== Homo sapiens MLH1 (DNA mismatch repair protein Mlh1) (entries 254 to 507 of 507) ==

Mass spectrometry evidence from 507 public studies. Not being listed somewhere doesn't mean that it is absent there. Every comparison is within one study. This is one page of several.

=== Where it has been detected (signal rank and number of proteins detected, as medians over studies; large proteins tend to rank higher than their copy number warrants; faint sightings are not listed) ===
HaCaT cells (Homo sapiens with Human alphaherpesvirus 1)	no. 3400 of 5800 (1 study)
MM.1S cells	no. 3800 of 6800 (5 studies, 2200 to 4600)
CD4+ T cells	no. 4000 of 7700 (2 studies, 3500 to 4400)
SK-MEL-2 cells	no. 3700 of 6600 (1 study)
HMy2.C1R cells	no. 4000 of 7700 (1 study)
prostate cancer organoids	no. 3800 of 7100 (1 study)
skin	no. 3300 of 5200 (1 study)
HFFF2 cells (Homo sapiens with Human betaherpesvirus 5)	no. 3800 of 6800 (1 study)
PNT1A cells	no. 3300 of 5300 (1 study)
peripheral blood mononuclear cells	no. 3400 of 5500 (2 studies, 3200 to 3600)
testis	no. 3500 of 5700 (1 study)
placenta barrier model	no. 3900 of 7200 (1 study)
HUVEC	no. 4400 of 8900 (2 studies, 4000 to 4700)
PSN1 cells	no. 4400 of 8900 (1 study)
PC-3 cells	no. 3900 of 7200 (6 studies, 3200 to 4300)
T-REx-293 cells	no. 3900 of 7100 (2 studies, 3400 to 4400)
cortical organoids	no. 3600 of 6100 (1 study)
bladder cancer cell lines	no. 3200 of 4900 (1 study)
Huh7 cells	no. 4100 of 7600 (7 studies, 2800 to 5300)
Huh7 cells (Homo sapiens with Severe acute respiratory syndrome coronavirus 2)	no. 4100 of 7600 (1 study)
pancreatic cancer cells	no. 3700 of 6300 (1 study)
leukemic stem/progenitor cells	no. 4200 of 7800 (1 study)
cerebral organoids	no. 4000 of 7200 (4 studies, 2600 to 4500)
Ewing sarcoma cells	no. 4000 of 7300 (1 study)
HCT116 cells	no. 4700 of 9900 (2 studies, 3800 to 5600)
breast	no. 3600 of 5900 (1 study)
lung	no. 4400 of 8800 (3 studies, 3300 to 5800)
cholangiocytes	no. 4100 of 7500 (1 study)
NIH:OVCAR-3 cells	no. 3300 of 4900 (1 study)
HepG2 cells	no. 4200 of 7800 (12 studies, middle half 3600 to 4500)
EGI-1 cells	no. 3600 of 5800 (1 study)
CaOV3 cells	no. 3400 of 5000 (1 study)
EBC-1 cells	no. 4000 of 7100 (1 study)
HEK293T cells	no. 4000 of 7100 (5 studies, 2800 to 5300)
KURAMOCHI cells	no. 3400 of 5100 (1 study)
THP-1 cells (Homo sapiens with Semliki Forest virus)	no. 3400 of 4900 (1 study)
fibroblasts (Homo sapiens with human cytomegalovirus)	no. 3900 of 6600 (1 study)
iPSC-derived retinal pigment epithelium	no. 4200 of 7600 (1 study)
pelvis bone marrow	no. 3600 of 5500 (1 study)
H441 cells	no. 4300 of 7700 (2 studies, 4000 to 4600)
fibroblasts	no. 4200 of 7300 (3 studies, 2900 to 4900)
BE(2)-C cells	no. 4200 of 7400 (1 study)
patient-derived tumoroids	no. 4000 of 6600 (1 study)
AML cells	no. 3700 of 5700 (2 studies, 3200 to 4300)
AC16 cells	no. 4000 of 6500 (2 studies, 3700 to 4300)
gastric cancer cell lines	no. 4300 of 7500 (1 study)
ovarian tumor	no. 4500 of 8100 (2 studies, 3800 to 5300)
MRC-5 cells	no. 3900 of 5900 (1 study)
iPSC-derived dopaminergic neurons	no. 4700 of 8800 (1 study)
MRC-5 cells (Homo sapiens with Simian adenovirus Y25 with Severe acute respiratory syndrome coronavirus 2)	no. 3900 of 5900 (1 study)
liver sinusoidal endothelial cells	no. 4200 of 6800 (1 study)
HUVEC-CS cells	no. 3900 of 5900 (1 study)
osteoblasts	no. 4300 of 7100 (1 study)
293T cells (Homo sapiens with Severe acute respiratory syndrome coronavirus 2)	no. 4400 of 7600 (1 study)
HFFF2 cells	no. 4200 of 6700 (1 study)
CD8+ CAR-T cells	no. 4100 of 6400 (1 study)
DAOY cells	no. 4300 of 7000 (1 study)
293T cells	no. 4500 of 7600 (1 study)
memory T cells	no. 3800 of 5500 (1 study)
cancer cell lines	no. 4200 of 6600 (1 study)
KM12C cells	no. 4300 of 6800 (1 study)
differentiated neural progenitor cells	no. 4000 of 5900 (1 study)
U-87 MG cells	no. 4700 of 7900 (2 studies, 3800 to 5500)
iPSC-derived astrocytes (Homo sapiens with JC polyomavirus)	no. 4600 of 7600 (1 study)
BJ-5ta cells	no. 4200 of 6400 (1 study)
LPS141 cells	no. 4400 of 6600 (1 study)
brain endothelial cells	no. 5000 of 8500 (1 study)
colon goblet cells	no. 4400 of 6800 (1 study)
Huh7 cells (Homo sapiens with SARS coronavirus)	no. 4400 of 6500 (1 study)
iPSC-derived microglia	no. 4400 of 6500 (1 study)
pericytes (Homo sapiens with Human immunodeficiency virus 1 with Severe acute respiratory syndrome coronavirus 2)	no. 4400 of 6500 (1 study)
synovial membrane	no. 4600 of 7000 (1 study)
tumor	no. 4300 of 6200 (1 study)
kidney endothelial cells	no. 5100 of 8500 (1 study)
pericytes (Homo sapiens with Severe acute respiratory syndrome coronavirus 2)	no. 4500 of 6500 (1 study)
iPSC-derived endothelial cells	no. 4600 of 6700 (1 study)
aortic endothelial cells	no. 5300 of 8600 (1 study)
lung endothelial cells	no. 5300 of 8500 (1 study)
kidney tubulointerstitium	no. 4800 of 6800 (1 study)
colorectal tumor	no. 5800 of 10000 (1 study)
MEG-01 cells	no. 5000 of 7400 (1 study)
cardiac endothelial cells	no. 5400 of 8400 (1 study)
liver endothelial cells	no. 5500 of 8400 (1 study)
LS180 cells	no. 6400 of 11000 (1 study)
blood outgrowth endothelial cells	no. 5600 of 8300 (1 study)
prefrontal cortex	no. 5700 of 8500 (1 study)

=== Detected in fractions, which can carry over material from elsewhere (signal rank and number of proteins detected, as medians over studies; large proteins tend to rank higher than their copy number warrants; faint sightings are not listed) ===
fibroblasts, nucleus	no. 1100 of 6600 (1 study)
U2OS cells, nucleus	no. 740 of 3100 (1 study)
fibroblasts, nucleus (Homo sapiens with Murine respirovirus)	no. 1100 of 6600 (1 study)
Huh7 cells, nucleus	no. 1000 of 4200 (1 study)
K562 cells, NP-40-soluble fraction	no. 1200 of 5400 (1 study)
Huh7 cells, cytoplasm	no. 1300 of 5700 (1 study)
A549 cells, late endosomes (Homo sapiens with Influenza A virus)	no. 1900 of 7200 (1 study)
A549 cells, early endosomes (Homo sapiens with Influenza A virus)	no. 2100 of 7400 (1 study)

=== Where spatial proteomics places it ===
nucleus	U2OS cells, NCI-H1975 cells, NCI-H2009 cells, SGBS preadipocytes, iNeurons, CFBE41o- cells

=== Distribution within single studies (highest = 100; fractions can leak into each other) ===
biliary tract cancer cell lines 100, soft tissue cancer cell lines 65, central nervous system cancer cell lines 59, thyroid cancer cells 54, down to pancreas cancer cell lines 40
T47D cells 100, MCF7 cells 86, HCC38 cells 67, MDA-MB-157 cells 67, down to CAL-51 cells 34
induced pluripotent stem cells 100, embryoid bodies 96, foreskin fibroblasts 44
induced pluripotent stem cells 100, HT-29 cells 48, RKO cells 7
embryonic stem cells 100, embryoid bodies 88, foreskin fibroblasts 50
KOPN-8 cells cell surface 100, EBV B lymphoblastoid cells cell surface 71, BV-173 cells cell surface 53, SEM cells cell surface 43, down to RS4;11 cells cell surface 18
U-937 cells 100, SD-1 cells 79, NB4 cells 78, HL-60 cells 77, down to ME-1 cells 43
G-361 cells 100, SH-4 cells 86, SK-MEL-3 cells 65, A375 cells 65, down to SK-MEL-1 cells 46
MOLT-13 cells 100, PEER cells 99, MOLT-14 cells 94, A3 cells 92, down to REH cells 22
KYSE-270 cells 100, SU.86.86 cells 55, COR-L24 cells 53, TT cells 11
Jurkat cells 100, SK-N-AS cells 58, CAL-33 cells 47
U2OS cells 100, RPE1 cells 84, HEK293T cells 4, HCT116 cells 3
HLF cells 100, HLE cells 95, SNU-182 cells 64, HuH-6 cells 59, down to SNU-387 cells 30
NCI-H2030 cells 100, BLM cells 84, Jurkat cells 80, NCI-H1975 cells 68, down to K562 cells 49
PANC-1 cells 100, AsPC-1 cells 77, SW1990 cells 72, HPAC cells 70, down to Panc 10.05 cells 46
Jurkat cells 100, LNCaP cells 92, K562 cells 71, U2OS cells 68, down to RKO cells 7
HLF cells 100, HLE cells 96, SNU-182 cells 64, PH5CH-LTm cells 61, down to SNU-387 cells 30
fractions of MDA-MB-231 cells: large extracellular vesicles 100, small extracellular vesicles 57, blebbisomes 50, motile vesicles 30

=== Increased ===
human 22Rv1 prostate cancer cells vs human RWPE-1 benign prostate epithelial cells; 22Rv1 prostate cancer cells vs benign RWPE-1 cells, both in MEM: 2.9x (n=3)
primary B cells isolated from human peripheral blood and cultured; EBV infection (2 days) vs uninfected: 1.4x (n=3)
primary B cells isolated from human peripheral blood and cultured; EBV infection (4 days) vs uninfected: 1.8x (n=3)
primary B cells isolated from human peripheral blood and cultured; EBV infection (7 days) vs uninfected: 1.7x (n=3)
primary B cells isolated from human peripheral blood and cultured; EBV infection (14 days) vs uninfected: 1.5x (n=3)
primary B cells isolated from human peripheral blood and cultured; EBV infection (28 days) vs uninfected: 1.3x (n=3)
crude chromatin fraction of human HEK293 cells; heat shock vs control: 3.7x (n=3)
crude chromatin fraction of human HEK293 cells; heat shock followed by recovery vs control: 3.5x (n=3)
human HFF-1 foreskin fibroblasts; HCMV infection (72 h) vs mock, in wild-type cells: 1.8x (n=4)
human HFFF-TERT fibroblasts; MG132 (from 2 h after infection) vs no MG132, in vaccinia virus infection at 12 h: 1.4x (n=3)
human HT-1080 cells; NCGC-6782 (1 µM, 24 h) vs DMSO: 1.6x (n=4)
human induced pluripotent stem cells 201B7 vs human dermal fibroblasts HDF1388 in culture; iPSC 201B7 vs parental dermal fibroblasts: 3.5x (n=3)
human LNCaP prostate cancer cells vs human RWPE-1 benign prostate epithelial cells; LNCaP prostate cancer cells vs benign RWPE-1 cells, both in MEM: 2.8x (n=3)
human MCF-7 breast cancer cells; 3T3-L1A-derived extracellular vesicles (2 µg/ml, 48 h) vs untreated: 1.6x (n=9)
human NCI-H510 small cell lung cancer cells with doxycycline-inducible ONECUT2; ONECUT2 induction with doxycycline vs uninduced: 2.3x (n=4)
human PaTu-8902 pancreatic cancer cells; 5 uM brequinar (7 days) vs DMSO: 1.4x (n=3)
neurons differentiated from human pluripotent stem cells; fragile X syndrome vs control: quantified only in FXS (n=4)
chromatin fraction of human U2OS ARH3 knockout cells; olaparib vs DMSO, both ARH3 knockout with 90 min H2O2: 1.5x (n=4)

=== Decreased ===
human 1BR3-hTERT immortalized fibroblasts; 6 Gy irradiation (48 h) vs untreated, in PBRM1 knockout cells: 2.2x (n=2)
human 22Rv1 prostate cancer cells; PeS-9 (4 µM, 48 h) vs DMSO vehicle: 2.1x (n=3)
human A375 melanoma cells; vemurafenib (24 h) vs untreated: 1.6x (n=3)
human A431 epidermoid carcinoma cells; gefitinib (48 h) vs untreated, both with BCL6 siRNA: 1.3x (n=3)
human A549 cells; PR8 virus with NS1 F103/M106 infection vs mock: 2.1x (n=6)
human cerebral organoids derived from stem cells; day 70 vs day 0 of differentiation: 1.7x (n=4)
human cerebral organoids derived from stem cells; day 120 vs day 0 of differentiation: 1.7x (n=4)
differentiated epithelial cells of human colon organoids grown in vitro vs stem cells of human colon organoids grown in vitro; differentiated cells vs stem cells: 1.6x (n=3)
10-week cortical organoids differentiated from human induced pluripotent stem cells vs human induced pluripotent stem cells (UCLiOO017-A-1 line); cortical organoids (IDMA medium) vs undifferentiated iPSCs: 3.9x (n=3)
10-week cortical organoids differentiated from human induced pluripotent stem cells vs human induced pluripotent stem cells (UCLiOO017-A-1 line); cortical organoids (BrainPhys medium) vs undifferentiated iPSCs: 11x (n=3)
human cultured cell line; 17-AAG vs DMSO, in wild-type cells: 1.7x (n=3)
human cultured cell line; 17-AAG vs DMSO, in CHIP knockout cells: 1.7x (n=3)
FACS-sorted erythroid cells from in vitro differentiation of human CD34+ hematopoietic stem and progenitor cells; orthochromatic stage vs polychromatophilic stage: 2.1x (n=4)
human EW-3 Ewing sarcoma cells with doxycycline-inducible EWSR1-ERG shRNA; doxycycline-induced EWSR1-ERG knockdown vs untreated: 2x (n=3)
human HEK293 wild-type cells; hypoxia (1% O2, 1 week) vs normoxia (21% O2): 1.5x (n=3)
CD34-positive hematopoietic stem cells from mobilized peripheral blood of healthy donors, expanded in vitro; 14 days on 2D polystyrene vs day 0: 1.6x (n=4)
CD34-positive hematopoietic stem cells from mobilized peripheral blood of healthy donors, expanded in vitro; 14 days on 3D PDMS scaffolds vs day 0: 1.6x (n=4)
human HFFF-TERT telomerase-immortalised foreskin fibroblasts; MVA infection with cytosine arabinoside (18 h) vs mock-infected: 1.3x (n=2)
human HMC3 microglial cells; narciclasine (24 h) vs DMSO: 3.6x (n=3)
human HMC3 microglial cells; Torin2 (24 h) vs DMSO: 2.2x (n=3)
human HT-1080 fibrosarcoma cells; miR-940 overexpression vs control pre-miR transfection: quantified only in control miR (n=4)
human Huh7.5 hepatoma cells transduced with lentivirus; Zika virus infection vs mock, in empty-vector control cells: 4.1x (n=4)
human imBMEP-A immortalized bone marrow erythroid progenitor cells; day 7 vs day 0 of differentiation: 6.4x (n=8)
NP-40-insoluble fraction of human IMR90 lung fibroblasts; replicative senescent vs proliferative, both ATP-supplemented: 1.6x (n=4)
proliferative early-passage human IMR90 lung fibroblasts; Inflachromene (5 days) vs untreated: 2.2x (n=3)
proliferative early-passage human IMR90 lung fibroblasts; DMAG-17 (3 days) vs untreated: 1.9x (n=3)
proliferative early-passage human IMR90 lung fibroblasts; serum starvation (0.01% FBS, 1 day) vs complete medium: 1.7x (n=3)
proliferative early-passage human IMR90 lung fibroblasts; hydrogen peroxide (2 h, lysed 24 h later) vs untreated: 1.5x (n=3)
induced hepatocytes differentiated from human iPSCs in culture vs human induced pluripotent stem cells; induced hepatocytes vs iPSCs, both control: 1.7x (n=5)
human hiPSC-derived Ngn2-induced neurons vs human hiPSCs; Ngn2-induced neurons (18 days) vs hiPSCs: 3x (n=2)
H9 human embryonic stem cells differentiating into induced neurons by NGN2 induction; day 4 vs day 0 of neuronal differentiation: 1.3x (n=2)
H9 human embryonic stem cells differentiating into induced neurons by NGN2 induction; day 6 vs day 0 of neuronal differentiation: 1.4x (n=2)
H9 human embryonic stem cells differentiating into induced neurons by NGN2 induction; day 8 vs day 0 of neuronal differentiation: 1.5x (n=2)
H9 human embryonic stem cells differentiating into induced neurons by NGN2 induction; day 10 vs day 0 of neuronal differentiation: 1.6x (n=2)
H9 human embryonic stem cells differentiating into induced neurons by NGN2 induction; day 12 vs day 0 of neuronal differentiation: 1.7x (n=2)
human iPSC-derived NGN2-induced glial-free excitatory neurons (igNeurons) differentiated from iPSCs; 9 days of differentiation vs undifferentiated iPSCs: 6x (n=3)
human iPSC-derived NGN2-induced glial-free excitatory neurons (igNeurons) differentiated from iPSCs; day 40 neurons vs undifferentiated iPSCs: 5.7x (n=3)
human iPSC-derived cells carrying doxycycline-inducible NGN2, cultured feeder-free; day 7 of neuronal induction vs undifferentiated iPSCs: 2.7x (n=3)
human iPSC-derived cells carrying doxycycline-inducible NGN2, cultured feeder-free; day 14 of neuronal induction vs undifferentiated iPSCs: 2.2x (n=3)
human iPSC-derived cardiomyocytes; day 60 vs day 5 of maturation, cTnC D65A mutant: 2x (n=3)
human iPSC-derived endothelial cells vs human induced pluripotent stem cells; iPSC-derived endothelial cells (day 21) vs undifferentiated iPSCs: 2.4x (n=3)
human induced pluripotent stem cells differentiated into keratinocytes in culture; day 17 of differentiation vs day 0: 2.1x (n=5)
human KOLF2.1J iPSCs differentiated into neurons in culture; day 7 of neuronal differentiation vs undifferentiated iPSCs: 2x (n=5)
human KOLF2.1J iPSCs differentiated into neurons in culture; day 10 of neuronal differentiation vs undifferentiated iPSCs: 2.3x (n=5)
human KOLF2.1J iPSCs differentiated into neurons in culture; day 14 of neuronal differentiation vs undifferentiated iPSCs: 2.8x (n=5)
human KOLF2.1J iPSCs differentiated into neurons in culture; day 21 of neuronal differentiation vs undifferentiated iPSCs: 2.7x (n=5)
human KOLF2.1J iPSCs differentiated into neurons in culture; day 28 of neuronal differentiation vs undifferentiated iPSCs: 3.2x (n=5)
human NGN3-inducible iPSC-derived neurons (NGN3m line) differentiated in culture; day 5 vs day 0 of doxycycline-induced NGN3 differentiation: 2.3x (n=3)
human NGN3-inducible iPSC-derived neurons (NGN3m line) differentiated in culture; day 5 vs day 3 of doxycycline-induced NGN3 differentiation: 1.9x (n=3)
human Ff-I01 iPSCs differentiated into hepatocyte-like cells in 2D culture; day 4 of differentiation vs day 0 iPSCs: 2x (n=2)
human Ff-I01 iPSCs differentiated into hepatocyte-like cells in 2D culture; day 7 of differentiation vs day 0 iPSCs: 2.6x (n=3)
human Ff-I01 iPSCs differentiated into hepatocyte-like cells in 2D culture; day 9 of differentiation vs day 0 iPSCs: 2.9x (n=3)
human Ff-I01 iPSCs differentiated into hepatocyte-like cells in 2D culture; day 11 of differentiation vs day 0 iPSCs: 3.5x (n=3); this study has 3 more such comparisons
human K562 cells with SNORD127 gene inactivated; PMA vs untreated, in SNORD127-inactivated cells: 1.6x (n=3)
NP-40-soluble proteins of human K562 cells; heat shock (0 h recovery) vs mock shock: 1.7x (n=3)
NP-40-soluble proteins of human K562 cells; heat shock (1 h recovery) vs mock shock: 1.6x (n=3)
NP-40-soluble proteins of human K562 cells; heat shock (2 h recovery) vs mock shock: 1.4x (n=3)
NP-40-soluble proteins of human K562 cells; heat shock (3 h recovery) vs mock shock: 1.5x (n=3)
immortalized human KM155C25 skeletal muscle satellite cells; differentiation day 1 (24 h) vs proliferating myoblasts (day -1): 1.3x (n=3)
immortalized human KM155C25 skeletal muscle satellite cells; differentiation day 4 (96 h) vs proliferating myoblasts (day -1): 1.4x (n=3)
human LNCaP cells grown in charcoal-stripped serum medium; 10 nM R1881 vs ethanol vehicle: 1.9x (n=3)
human LNCaP cells; compound T (48 h) vs DMSO: 1.6x (n=3)
human LUHMES cells differentiated towards neurons in culture; day 15 of differentiation vs day 0, wild type: 2.2x (n=3)
human MCF-7 breast cancer cells; FGF2 (24 h) vs control: 1.6x (n=3)
human MCF7 breast cancer cells; tamoxifen-resistant (TAMR) vs parental, both serum-starved and unstimulated: 1.5x (n=3)
human MDA-MB-231 breast cancer cells; palbociclib (7 days) vs DMSO, in serum-containing medium: 1.6x (n=2)
human MDA-MB-231 breast cancer cells; palbociclib (7 days) vs DMSO, serum-free medium for the last 24 h: 1.4x (n=3)
human MO3.13 oligodendroglial cell line; PMA (96 h) vs untreated: 1.7x (n=3)
pancreatic cells differentiated in vitro from human embryonic stem cell line HUES8; day 59 duct-like organoids vs day 13 pancreatic progenitors: 1.5x (n=3)
human ReNcell neural stem cells differentiated into neurons; day 3 vs day 0 of neuronal induction, 2D culture: 1.9x (n=2)
human ReNcell neural stem cells differentiated into neurons; day 8 vs day 0 of neuronal induction, 2D culture: 2.1x (n=2)
human ReNcell neural stem cells differentiated into neurons; day 18 vs day 0 of neuronal induction, 2D culture: 2.1x (n=2)
human ReNcell neural stem cells differentiated into neurons; day 3 vs day 0 of neuronal induction, 3D culture: 1.3x (n=2)
human SH-SY5Y neuroblastoma cells; retinoic acid then retinoic acid plus TPA in 10% FBS for 6 days vs undifferentiated: 1.7x (n=3)
human SH-SY5Y neuroblastoma cells; differentiation for 10 days vs undifferentiated, wild type: 1.6x (n=3)
human SKBR3 cells; 10-fold excess cysteine vs complete medium (24 h): 3x (n=3)
human SUM159 breast cancer cells; MZ1-resistant vs parental: 1.5x (n=4)
PMA-differentiated human THP-1 macrophages vs human THP-1 cells; PMA-differentiated M0 macrophages vs undifferentiated THP-1 monocytes: 1.7x (n=3)
human U937 promonocytic cells; DON plus prostratin vs untreated: 1.3x (n=3)
human WERI-RB1 retinoblastoma cells; etoposide-resistant WERI-ETOR vs parental WERI-RB1: 3.1x (n=5)
human WI-38 fibroblast cells; aging vs control: 3x

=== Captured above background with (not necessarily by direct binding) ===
RIME pull-downs from human 42D enzalutamide-resistant prostate cancer cells; ARNTL pull-down vs IgG, enzalutamide-resistant 42D cells: 4.4x (n=4)
streptavidin pull-downs of biotinylated proteins from human A549 cells expressing BRD9-TurboID vs streptavidin pull-downs of biotinylated proteins from human A549 cells expressing mCherry-TurboID; BRD9-TurboID vs mCherry-TurboID control: 2.3x (n=3)
streptavidin pull-downs of biotinylated proteins from human AD-293 cells transiently expressing BirA* fusions, grown with biotin; BirA*-TLK2 pull-down vs BirA* alone: 3.6x (n=9)
streptavidin BioID pull-downs from human HEK293 T-REx Flp-In cells; BirA*-FTO pull-down vs NLS-BirA*: 2.5x (n=4)
streptavidin BioID pull-downs from human HEK293 T-REx Flp-In cells; BirA*-METTL3 (N-terminal) pull-down vs BirA* alone: 9.8x (n=4)
streptavidin BioID pull-downs from human HEK293 T-REx Flp-In cells; BirA*-METTL3 (N-terminal) pull-down vs NLS-BirA*: 8.5x (n=4)
tagged-bait pull-downs from human Flp-In T-REx 293 cells; ADAR1 p150 EAA mutant bait vs GFP control bait, no interferon: quantified only in p150 EAA untreated (n=3)
streptavidin pull-downs of biotinylated proteins from human HAP1 cells; TurboID-PARP7 pull-down vs parental cells without TurboID: 14x (n=3)
anti-HA pull-downs from formaldehyde-crosslinked human HAP1 cells; SRBD1-HA pull-down vs parental cells without HA tag: 2x (n=4)
streptavidin pull-downs from human HEK293 cells; tLT330-BirA*Flag pull-down vs BirA*Flag alone: 3.2x (n=3)
anti-GFP pull-downs from human HEK293 cells; GFP-NRBP1 pull-down vs wild-type cells (no GFP), untreated: quantified only in GFP-NRBP1 untreated (n=5, technical repeats)
RIME pull-downs from human LNCaP prostate cancer cells; ARNTL pull-down vs IgG, cells in FBS: 3.7x (n=4)
RIME pull-downs from human LNCaP prostate cancer cells; ARNTL pull-down vs IgG, cells treated with enzalutamide for 48 h: 3.6x (n=4)
streptavidin pull-downs of BioID fusions from human LNCaP cells; FOXA1-BioID vs GFP-BioID: quantified only in FOXA1 bait (n=3)
anti-FLAG pull-downs from human MCF10A cells; MLH1 bait pull-down vs no-bait control, both etoposide-treated: quantified only in MLH1 (n=3)
anti-FLAG pull-downs from human MDA-MB-231 cells; MLH1 bait pull-down vs no-bait control, both etoposide-treated: 16000x (n=3)
streptavidin pull-downs of biotinylated proteins from human MRC-5/hTERT lung fibroblasts expressing TurboID fusions; IRF9-TurboID vs TurboID-GFP, both with IFN-α2 for 120 min: 2.9x (n=3)
streptavidin pull-downs from human RCC4 clear cell renal carcinoma cells expressing TurboID fusions; HILPDA-TurboID pull-down vs NES-TurboID pull-down: 6.5x (n=2)
streptavidin pull-downs from human RPMI8226 cells expressing TurboID-CSN5; TurboID-CSN5 with biotin vs without biotin: 4.4x (n=3)
anti-FLAG pull-downs from human SW620 colon cancer cells; Flag-Tet2CD pull-down vs empty vector pull-down: quantified only in SW620 Tet2CD (n=3, technical repeats)
anti-GFP nanobody pull-downs from nuclear extracts of human U2OS cells; YFP-PML pull-down vs wild-type control pull-down, both untreated: 3.9x (n=4)
anti-GFP nanobody pull-downs from nuclear extracts of human U2OS cells; YFP-PML pull-down vs wild-type control pull-down, both treated with 1 uM arsenic for 2 h: 4.9x (n=4)
RIME chromatin pull-downs from human VCaP cells; SUMO2/3 pull-down vs IgG control pull-down, vehicle-treated: 12x (n=3)

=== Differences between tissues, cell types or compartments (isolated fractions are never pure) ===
Homo sapiens; fibroblasts vs iPSCs: 2.3x lower (n=3)
Homo sapiens; foreskin fibroblasts vs H9 embryonic stem cells: 1.9x lower (n=3)
Homo sapiens; foreskin fibroblasts vs HS980 embryonic stem cells: 1.6x lower (n=3)
Homo sapiens; HCT116 vs HCT15 cells, both with BSA vehicle: quantified only in HCT15 BSA (n=6)
Homo sapiens HEK293F cells; nuclear fraction vs cytoplasmic fraction: 3.5x higher (n=4)
Homo sapiens; HLE cells vs PH5CH hepatocytes: 1.6x higher (n=3)
Homo sapiens; HT-29 cells vs iPSCs: 2.1x lower (n=3)
Homo sapiens; HUVECs vs iPSCs: 2.1x lower (n=3)
Homo sapiens; hiPS cells vs HEK293 cells, both carrying inducible KRAB-dCas9: 8.6x higher (n=3)
extracellular vesicles from human MDA-MB-231 breast cancer cells; MoVes vs small EVs: 1.7x lower (n=3)
Homo sapiens; RKO cells vs iPSCs: 15x lower (n=3)
Homo sapiens cell surface; RS4;11 B-ALL cells vs EBV B lymphoblastoid cells: 3.5x lower (n=3)

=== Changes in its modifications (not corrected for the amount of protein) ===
S374 phosphorylation (P40692): human PANC-1 pancreatic carcinoma cells; vvDD-IL2 vaccinia virus infection vs mock: 4.1x higher (n=4)
S388 phosphorylation (P40692): human OVCAR-8 ovarian cancer cells; brigatinib (2.5 µM, 1 h) vs untreated: 2.6x lower (n=3)
S388 phosphorylation (P40692): human OVCAR-8 ovarian cancer cells; brigatinib (2.5 µM, 24 h) vs untreated: 2.3x lower (n=3)
S477 phosphorylation (P40692): human Jurkat T cells; activation for 15 min vs unstimulated: 2.7x higher (n=3)
S477 phosphorylation (P40692): human Jurkat T cells; activation for 6 h vs unstimulated: 3.3x higher (n=3)
S477 phosphorylation (P40692): human RPE-1 retinal pigment epithelial cells; DYRK1A(WT)-SFB overexpression vs parental: 1.4x lower (n=4)
S477 phosphorylation (P40692): human RPE-1 retinal pigment epithelial cells; kinase-dead DYRK1A(K188R)-SFB vs wild-type DYRK1A-SFB overexpression: 1.5x higher (n=4)